== PC 45:7 ==

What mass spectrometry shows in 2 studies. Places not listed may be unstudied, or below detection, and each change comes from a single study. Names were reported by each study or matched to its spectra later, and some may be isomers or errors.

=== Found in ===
medulla (Mus musculus)	2 studies
midbrain (Mus musculus)	2 studies
pons (Mus musculus)	2 studies
thalamus (Mus musculus)	2 studies
cerebral cortex (Mus musculus)	1 study
cerebellum (Mus musculus)	1 study
hippocampus (Mus musculus)	1 study
hypothalamus (Mus musculus)	1 study
olfactory bulb (Mus musculus)	1 study
basal ganglia (Mus musculus)	1 study

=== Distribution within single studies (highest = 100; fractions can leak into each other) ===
Mus musculus: midbrain 100, hypothalamus 89, thalamus 88, pons 82, down to hippocampus 5